CG30010, UPF0598 protein CG30010, Drosophila melanogaster

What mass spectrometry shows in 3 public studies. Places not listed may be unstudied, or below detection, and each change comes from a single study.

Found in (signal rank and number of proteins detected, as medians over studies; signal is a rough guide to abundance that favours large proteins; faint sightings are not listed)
- head — #3300 of 5800 (2 studies, 3000 to 3600)

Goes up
- P. entomophila infection (6 h) vs uninfected — dissected guts of adult male Drosophila melanogaster — 2.9-fold (n=5)
- P. entomophila infection (16 h) vs uninfected — dissected guts of adult male Drosophila melanogaster — 3.8-fold (n=5)